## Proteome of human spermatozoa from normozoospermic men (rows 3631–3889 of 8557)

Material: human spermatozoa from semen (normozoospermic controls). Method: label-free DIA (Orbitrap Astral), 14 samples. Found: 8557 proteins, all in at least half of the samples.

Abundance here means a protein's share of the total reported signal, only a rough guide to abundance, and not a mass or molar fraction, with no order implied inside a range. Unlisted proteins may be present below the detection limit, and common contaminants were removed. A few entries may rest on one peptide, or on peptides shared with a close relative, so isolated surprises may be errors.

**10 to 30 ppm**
- AADAT – Kynurenine/alpha-aminoadipate aminotransferase, mitochondrial [Q8N5Z0]
- AAMP – Angio-associated migratory cell protein [Q13685]
- ACP2 – Lysosomal acid phosphatase [P11117]
- ACY1 – Aminoacylase-1 [Q03154]
- ADAM10 – Disintegrin and metalloproteinase domain-containing protein 10 [O14672]
- ADGRG2 – Adhesion G-protein coupled receptor G2 [Q8IZP9]
- AFG2A – ATPase family gene 2 protein homolog A [Q8NB90]
- AGK – Acylglycerol kinase, mitochondrial [Q53H12]
- AKR7A3 – Aldo-keto reductase family 7 member A3 [O95154]
- ALG11 – GDP-Man:Man(3)GlcNAc(2)-PP-Dol alpha-1,2-mannosyltransferase [Q2TAA5]
- APCDD1 – Protein APCDD1 [Q8J025]
- APEX1 – DNA repair nuclease/redox regulator APEX1 [P27695]
- AQP11 – Aquaporin-11 [Q8NBQ7]
- AQP2 – Aquaporin-2 [P41181]
- ARFGAP1 – ADP-ribosylation factor GTPase-activating protein 1 [Q8N6T3]
- ARHGAP18 – Rho GTPase-activating protein 18 [Q8N392]
- ARHGEF37 – Rho guanine nucleotide exchange factor 37 [A1IGU5]
- ARL6IP1 – ADP-ribosylation factor-like protein 6-interacting protein 1 [Q15041]
- ARL6IP5 – PRA1 family protein 3 [O75915]
- ATM – Serine-protein kinase ATM [Q13315]
- B3GAT3 – Galactosylgalactosylxylosylprotein 3-beta-glucuronosyltransferase 3 [O94766]
- B9D2 – B9 domain-containing protein 2 [Q9BPU9]
- BBOF1 – Basal body-orientation factor 1 [Q8ND07]
- C11orf42 – Uncharacterized protein C11orf42 [Q8N5U0]
- C8orf82 – UPF0598 protein C8orf82 [Q6P1X6]
- CACNA2D1 – Voltage-dependent calcium channel subunit alpha-2/delta-1 [P54289]
- CASP7 – Caspase-7 [P55210]
- CCDC144CP – Putative coiled-coil domain-containing protein 144C [Q8IYA2]
- CD74 – HLA class II histocompatibility antigen gamma chain [P04233]
- CEACAM7 – Cell adhesion molecule CEACAM7 [Q14002]
- CEPT1 – Choline/ethanolaminephosphotransferase 1 [Q9Y6K0]
- CFAP74 – Cilia- and flagella-associated protein 74 [Q9C0B2]
- CHMP2A – Charged multivesicular body protein 2a [O43633]
- CLSTN1 – Calsyntenin-1 [O94985]
- CNOT11 – CCR4-NOT transcription complex subunit 11 [Q9UKZ1]
- CNTNAP2 – Contactin-associated protein-like 2 [Q9UHC6]
- COG1 – Conserved oligomeric Golgi complex subunit 1 [Q8WTW3]
- COL12A1 – Collagen alpha-1(XII) chain [Q99715]
- COMMD4 – COMM domain-containing protein 4 [Q9H0A8]
- CORO1C – Coronin-1C [Q9ULV4]
- CPAMD8 – C3 and PZP-like alpha-2-macroglobulin domain-containing protein 8 [Q8IZJ3]
- CPPED1 – Serine/threonine-protein phosphatase CPPED1 [Q9BRF8]
- CPS1 – Carbamoyl-phosphate synthase [ammonia], mitochondrial [P31327]
- CROCC2 – Ciliary rootlet coiled-coil protein 2 [H7BZ55]
- CROT – Peroxisomal carnitine O-octanoyltransferase [Q9UKG9]
- CTNNA1 – Catenin alpha-1 [P35221]
- CUL1 – Cullin-1 [Q13616]
- CYBC1 – Cytochrome b-245 chaperone 1 [Q9BQA9]
- CYRIB – CYFIP-related Rac1 interactor B [Q9NUQ9]
- DDX20 – Probable ATP-dependent RNA helicase DDX20 [Q9UHI6]
- DEFB132 – Beta-defensin 132 [Q7Z7B7]
- DHTKD1 – 2-oxoadipate dehydrogenase complex component E1 [Q96HY7]
- DHX15 – ATP-dependent RNA helicase DHX15 [O43143]
- DNAAF19 – Dynein axonemal assembly factor 19 [Q8IW40]
- DNAJC9 – DnaJ homolog subfamily C member 9 [Q8WXX5]
- DOCK5 – Dedicator of cytokinesis protein 5 [Q9H7D0]
- DOCK7 – Dedicator of cytokinesis protein 7 [Q96N67]
- DOCK9 – Dedicator of cytokinesis protein 9 [Q9BZ29]
- DPYSL2 – Dihydropyrimidinase-related protein 2 [Q16555]
- DRG1 – Developmentally-regulated GTP-binding protein 1 [Q9Y295]
- DTWD2 – tRNA-uridine aminocarboxypropyltransferase 2 [Q8NBA8]
- DTX3L – E3 ubiquitin-protein ligase DTX3L [Q8TDB6]
- DUOX1 – Dual oxidase 1 [Q9NRD9]
- DYNC2I2 – Cytoplasmic dynein 2 intermediate chain 2 [Q96EX3]
- EEA1 – Early endosome antigen 1 [Q15075]
- EEF1AKMT4 – EEF1A lysine methyltransferase 4 [P0DPD7]
- EFEMP2 – EGF-containing fibulin-like extracellular matrix protein 2 [O95967]
- EIF2A – Eukaryotic translation initiation factor 2A [Q9BY44]
- ELP6 – Elongator complex protein 6 [Q0PNE2]
- EMC7 – Endoplasmic reticulum membrane protein complex subunit 7 [Q9NPA0]
- ENTR1 – Endosome-associated-trafficking regulator 1 [Q96C92]
- EPHA5 – Ephrin type-A receptor 5 [P54756]
- EPN1 – Epsin-1 [Q9Y6I3]
- ESYT1 – Extended synaptotagmin-1 [Q9BSJ8]
- EVPL – Envoplakin [Q92817]
- EXOG – Nuclease EXOG, mitochondrial [Q9Y2C4]
- FAH – Fumarylacetoacetase [P16930]
- FAM186B – Protein FAM186B [Q8IYM0]
- FAM47A – Protein FAM47A [Q5JRC9]
- FARP2 – FERM, ARHGEF and pleckstrin domain-containing protein 2 [O94887]
- FBXW5 – F-box/WD repeat-containing protein 5 [Q969U6]
- FER – Tyrosine-protein kinase Fer [P16591]
- FER1L5 – Fer-1-like protein 5 [A0AVI2]
- FHIP2A – FHF complex subunit HOOK interacting protein 2A [Q5W0V3]
- FITM2 – Acyl-coenzyme A diphosphatase FITM2 [Q8N6M3]
- FUT11 – GDP-fucose protein O-fucosyltransferase 4 [Q495W5]
- G3BP1 – Ras GTPase-activating protein-binding protein 1 [Q13283]
- GAK – Cyclin-G-associated kinase [O14976]
- GAMT – Guanidinoacetate N-methyltransferase [Q14353]
- GARIN2 – Golgi-associated RAB2 interactor protein 2 [Q8N9W8]
- GGACT – Gamma-glutamylaminecyclotransferase [Q9BVM4]
- GLIPR2 – Golgi-associated plant pathogenesis-related protein 1 [Q9H4G4]
- GNG10 – Guanine nucleotide-binding protein G(I)/G(S)/G(O) subunit gamma-10 [P50151]
- GNG12 – Guanine nucleotide-binding protein G(I)/G(S)/G(O) subunit gamma-12 [Q9UBI6]
- GOLGA6L10/GOLGA6L19 – Golgin subfamily A member 6-like protein 10 [A6NI86]
- GTSF1L – Gametocyte-specific factor 1-like [Q9H1H1]
- H2AP – Huntingtin-interacting protein M [O75409]
- HACE1 – E3 ubiquitin-protein ligase HACE1 [Q8IYU2]
- HAX1 – HCLS1-associated protein X-1 [O00165]
- HBZ – Hemoglobin subunit zeta [P02008]
- HDAC1 – Histone deacetylase 1 [Q13547]
- HECTD4 – Probable E3 ubiquitin-protein ligase HECTD4 [Q9Y4D8]
- HERPUD2 – Homocysteine-responsive endoplasmic reticulum-resident ubiquitin-like domain member 2 protein [Q9BSE4]
- HLA-DRA – HLA class II histocompatibility antigen, DR alpha chain [P01903]
- HLA-DRB1 – HLA class II histocompatibility antigen, DRB1 beta chain [P01911]
- HNRNPF – Heterogeneous nuclear ribonucleoprotein F [P52597]
- HNRNPH2 – Heterogeneous nuclear ribonucleoprotein H2 [P55795]
- HNRNPUL1 – Heterogeneous nuclear ribonucleoprotein U-like protein 1 [Q9BUJ2]
- IRGQ – Immunity-related GTPase family Q protein [Q8WZA9]
- ISG15 – Ubiquitin-like protein ISG15 [P05161]
- ISLR2 – Immunoglobulin superfamily containing leucine-rich repeat protein 2 [Q6UXK2]
- ITFG1 – T-cell immunomodulatory protein [Q8TB96]
- ITGAX – Integrin alpha-X [P20702]
- ITPK1 – Inositol-tetrakisphosphate 1-kinase [Q13572]
- KDELR1 – ER lumen protein-retaining receptor 1 [P24390]
- KIF1A – Kinesin-like protein KIF1A [Q12756]
- KIF3A – Kinesin-like protein KIF3A [Q9Y496]
- KLHL25 – Kelch-like protein 25 [Q9H0H3]
- LAMTOR4 – Ragulator complex protein LAMTOR4 [Q0VGL1]
- LDHAL6A – L-lactate dehydrogenase A-like 6A [Q6ZMR3]
- LFNG – Beta-1,3-N-acetylglucosaminyltransferase lunatic fringe [Q8NES3]
- LRP1 – Prolow-density lipoprotein receptor-related protein 1 [Q07954]
- LRRC43 – Leucine-rich repeat-containing protein 43 [Q8N309]
- LRRFIP2 – Leucine-rich repeat flightless-interacting protein 2 [Q9Y608]
- LRRIQ3 – Leucine-rich repeat and IQ domain-containing protein 3 [A6PVS8]
- LRWD1 – Leucine-rich repeat and WD repeat-containing protein 1 [Q9UFC0]
- LSM12 – Protein LSM12 [Q3MHD2]
- LSR – Lipolysis-stimulated lipoprotein receptor [Q86X29]
- MAEL – Protein maelstrom homolog [Q96JY0]
- MAP2K6 – Dual specificity mitogen-activated protein kinase kinase 6 [P52564]
- MCM7 – DNA replication licensing factor MCM7 [P33993]
- MED24 – Mediator of RNA polymerase II transcription subunit 24 [O75448]
- MFAP3L – Microfibrillar-associated protein 3-like [O75121]
- MKKS – Molecular chaperone MKKS [Q9NPJ1]
- MNDA – Myeloid cell nuclear differentiation antigen [P41218]
- MT-ND5 – NADH-ubiquinone oxidoreductase chain 5 [P03915]
- MTHFS – 5-formyltetrahydrofolate cyclo-ligase [P49914]
- MTMR12 – Myotubularin-related protein 12 [Q9C0I1]
- MTMR2 – Phosphatidylinositol-3,5-bisphosphate 3-phosphatase MTMR2 [Q13614]
- MYO5B – Unconventional myosin-Vb [Q9ULV0]
- NAA11 – N-alpha-acetyltransferase 11 [Q9BSU3]
- NAA50 – N-alpha-acetyltransferase 50 [Q9GZZ1]
- NBPF10 – NBPF family member NBPF10 [Q6P3W6]
- NIT2 – Omega-amidase NIT2 [Q9NQR4]
- NLRP2 – NACHT, LRR and PYD domains-containing protein 2 [Q9NX02]
- NLRP7 – NACHT, LRR and PYD domains-containing protein 7 [Q8WX94]
- NMD3 – 60S ribosomal export protein NMD3 [Q96D46]
- NMRK1 – Nicotinamide riboside kinase 1 [Q9NWW6]
- NOL3 – Nucleolar protein 3 [O60936]
- NPIPB15 – Nuclear pore complex-interacting protein family member B15 [A6NHN6]
- NPTX2 – Neuronal pentraxin-2 [P47972]
- NQO1 – NAD(P)H dehydrogenase [quinone] 1 [P15559]
- NT5C – 5'(3')-deoxyribonucleotidase, cytosolic type [Q8TCD5]
- NTN4 – Netrin-4 [Q9HB63]
- NUPR2 – Nuclear protein 2 [A6NF83]
- OAS2 – 2'-5'-oligoadenylate synthase 2 [P29728]
- OFD1 – Centriole and centriolar satellite protein OFD1 [O75665]
- OS9 – Protein OS-9 [Q13438]
- OSCP1 – Protein OSCP1 [Q8WVF1]
- OSGEPL1 – tRNA N6-adenosine threonylcarbamoyltransferase, mitochondrial [Q9H4B0]
- P2RX2 – P2X purinoceptor 2 [Q9UBL9]
- PABPC4 – Polyadenylate-binding protein 4 [Q13310]
- PAQR3 – Progestin and adipoQ receptor family member 3 [Q6TCH7]
- PARVB – Beta-parvin [Q9HBI1]
- PDE1A – Dual specificity calcium/calmodulin-dependent 3',5'-cyclic nucleotide phosphodiesterase 1A [P54750]
- PDPK1 – 3-phosphoinositide-dependent protein kinase 1 [O15530]
- PEDS1 – Plasmanylethanolamine desaturase 1 [A5PLL7]
- PGM2L1 – Glucose 1,6-bisphosphate synthase [Q6PCE3]
- PHKA1 – Phosphorylase b kinase regulatory subunit alpha, skeletal muscle isoform [P46020]
- PLS1 – Plastin-1 [Q14651]
- PNPLA7 – Patatin-like phospholipase domain-containing protein 7 [Q6ZV29]
- PNPLA8 – Calcium-independent phospholipase A2-gamma [Q9NP80]
- POC5 – Centrosomal protein POC5 [Q8NA72]
- POLR2C – DNA-directed RNA polymerase II subunit RPB3 [P19387]
- POMGNT1 – Protein O-linked-mannose beta-1,2-N-acetylglucosaminyltransferase 1 [Q8WZA1]
- POMT1 – Protein O-mannosyl-transferase 1 [Q9Y6A1]
- PRKAA2 – 5'-AMP-activated protein kinase catalytic subunit alpha-2 [P54646]
- PRKCB – Protein kinase C beta type [P05771]
- PRKD2 – Serine/threonine-protein kinase D2 [Q9BZL6]
- PRP4K – Serine/threonine-protein kinase PRP4 homolog [Q13523]
- PTGES2 – Prostaglandin E synthase 2 [Q9H7Z7]
- PTTG1IP2 – PTTG1IP family member 2 [P0DTF9]
- PUM1 – Pumilio homolog 1 [Q14671]
- RAB22A – Ras-related protein Rab-22A [Q9UL26]
- RAB9A – Ras-related protein Rab-9A [P51151]
- RAP2A – Ras-related protein Rap-2a [P10114]
- RASA1 – Ras GTPase-activating protein 1 [P20936]
- RBP7 – Retinoid-binding protein 7 [Q96R05]
- RCAN1 – Calcipressin-1 [P53805]
- RDH16 – Retinol dehydrogenase 16 [O75452]
- RHOT2 – Mitochondrial Rho GTPase 2 [Q8IXI1]
- RINT1 – RAD50-interacting protein 1 [Q6NUQ1]
- RNASET2 – Ribonuclease T2 [O00584]
- RNF17 – RING finger protein 17 [Q9BXT8]
- RNF170 – E3 ubiquitin-protein ligase RNF170 [Q96K19]
- RPE – Ribulose-phosphate 3-epimerase [Q96AT9]
- RPS6KA4 – Ribosomal protein S6 kinase alpha-4 [O75676]
- RRAS – Ras-related protein R-Ras [P10301]
- RUFY3 – Protein RUFY3 [Q7L099]
- S100A14 – Protein S100-A14 [Q9HCY8]
- SARAF – Store-operated calcium entry-associated regulatory factor [Q96BY9]
- SEC24C – Protein transport protein Sec24C [P53992]
- SEPTIN5 – Septin-5 [Q99719]
- SERPINF1 – Pigment epithelium-derived factor [P36955]
- SH3PXD2B – SH3 and PX domain-containing protein 2B [A1X283]
- SIRT2 – NAD-dependent protein deacetylase sirtuin-2 [Q8IXJ6]
- SLC36A1 – Proton-coupled amino acid transporter 1 [Q7Z2H8]
- SMIM7 – Small integral membrane protein 7 [Q9BQ49]
- SMN1 – Survival motor neuron protein [Q16637]
- SMYD3 – Histone-lysine N-methyltransferase SMYD3 [Q9H7B4]
- SNF8 – Vacuolar-sorting protein SNF8 [Q96H20]
- SNRNP200 – U5 small nuclear ribonucleoprotein 200 kDa helicase [O75643]
- SPATA31C1 – Spermatogenesis-associated protein 31C1 [P0DKV0]
- SPATA31F2P – Putative protein SPATA31F2P [Q63HN1]
- SPATA45 – Spermatogenesis-associated protein 45 [Q537H7]
- SQOR – Sulfide:quinone oxidoreductase, mitochondrial [Q9Y6N5]
- STAM – Signal transducing adapter molecule 1 [Q92783]
- STEAP2 – Metalloreductase STEAP2 [Q8NFT2]
- STIM1 – Stromal interaction molecule 1 [Q13586]
- STK25 – Serine/threonine-protein kinase 25 [O00506]
- STPG3 – Protein STPG3 [Q8N7X2]
- STPG4 – Protein STPG4 [Q8N801]
- SYAP1 – Synapse-associated protein 1 [Q96A49]
- TAOK1 – Serine/threonine-protein kinase TAO1 [Q7L7X3]
- TBC1D8B – TBC1 domain family member 8B [Q0IIM8]
- TBCA – Tubulin-specific chaperone A [O75347]
- TCAF2 – TRPM8 channel-associated factor 2 [A6NFQ2]
- TCN1 – Transcobalamin-1 [P20061]
- TDRKH – Tudor and KH domain-containing protein [Q9Y2W6]
- TEX46 – Testis-expressed protein 46 [H3BTG2]
- TFCP2 – Alpha-globin transcription factor CP2 [Q12800]
- TMEM160 – Transmembrane protein 160 [Q9NX00]
- TMEM168 – Transmembrane protein 168 [Q9H0V1]
- TMEM191B – Transmembrane protein 191B [P0C7N4]
- TMEM222 – Transmembrane protein 222 [Q9H0R3]
- TMEM30B – Cell cycle control protein 50B [Q3MIR4]
- TMPO – Lamina-associated polypeptide 2, isoforms beta/gamma [P42167]
- TNFAIP2 – Tumor necrosis factor alpha-induced protein 2 [Q03169]
- TNFSF13 – Tumor necrosis factor ligand superfamily member 13 [O75888]
- TNKS – Poly [ADP-ribose] polymerase tankyrase-1 [O95271]
- TOM1 – Target of Myb1 membrane trafficking protein [O60784]
- TOR1A – Torsin-1A [O14656]
- TPRKB – EKC/KEOPS complex subunit TPRKB [Q9Y3C4]
- TRAM2 – Translocating chain-associated membrane protein 2 [Q15035]
- TRIM8 – E3 ubiquitin-protein ligase TRIM8 [Q9BZR9]
- TRNT1 – CCA tRNA nucleotidyltransferase 1, mitochondrial [Q96Q11]
- TSC1 – Hamartin [Q92574]
- TSGA13 – Testis-specific gene 13 protein [Q96PP4]
- TSPAN3 – Tetraspanin-3 [O60637]
- TTR – Transthyretin [P02766]
- UBE2D1/UBE2D4 – Ubiquitin-conjugating enzyme E2 D1 [P51668]
- UBQLNL – Ubiquilin-like protein [Q8IYU4]
- UCKL1 – Uridine-cytidine kinase-like 1 [Q9NWZ5]
- VMP1 – Vacuole membrane protein 1 [Q96GC9]
- VPS35L – VPS35 endosomal protein-sorting factor-like [Q7Z3J2]
- VPS51 – Vacuolar protein sorting-associated protein 51 homolog [Q9UID3]
- VWA3B – von Willebrand factor A domain-containing protein 3B [Q502W6]
- XPNPEP3 – Xaa-Pro aminopeptidase 3 [Q9NQH7]
- XRN1 – 5'-3' exoribonuclease 1 [Q8IZH2]